# Long-chain acylcarnitines and sphingosine in plasma from people with Down syndrome

EDTA blood plasma was collected from people with trisomy 21 (Down syndrome), who carry an extra copy of chromosome 21, as part of a large multi-omics cohort study. Small molecules were extracted with cold organic solvent and measured by reversed-phase LC-MS in positive ion mode. The panel covers medium- and long-chain acylcarnitines, which shuttle fatty acids into mitochondria, and the sphingolipid base sphingosine.

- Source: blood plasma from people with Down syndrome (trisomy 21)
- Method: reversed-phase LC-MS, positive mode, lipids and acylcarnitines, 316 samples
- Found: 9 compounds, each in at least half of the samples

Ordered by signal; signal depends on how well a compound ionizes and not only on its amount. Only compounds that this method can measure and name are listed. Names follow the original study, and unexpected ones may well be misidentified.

- CAR 18:1
- CAR 16:0
- CAR 12:1
- CAR 12:0
- CAR 14:1
- CAR 18:0
- Sphingosine
- CAR 14:0
- CAR 16:1

Oleoylcarnitine (CAR 18:1) is the strongest signal, followed by palmitoylcarnitine (CAR 16:0), as expected from the fatty acids that dominate human plasma. Plasma sphingosine is sensitive to how blood is handled, because platelets and red cells can release sphingolipids after collection. Because signal depends on ionization efficiency, the order is only a rough guide to relative amounts.